**PHGDH, D-3-phosphoglycerate dehydrogenase, Macaca fascicularis**

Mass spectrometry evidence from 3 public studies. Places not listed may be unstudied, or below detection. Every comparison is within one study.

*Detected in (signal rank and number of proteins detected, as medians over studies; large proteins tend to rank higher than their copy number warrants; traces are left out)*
  spinal cord — no. 320 of 5200 (1 study)
  cerebral cortex — no. 610 of 5300 (1 study)
  liver — no. 1800 of 4300 (1 study)

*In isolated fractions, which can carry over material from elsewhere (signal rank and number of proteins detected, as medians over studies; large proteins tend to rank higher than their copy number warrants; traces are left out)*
  cerebral cortex, synaptosomes — no. 290 of 7900 (1 study)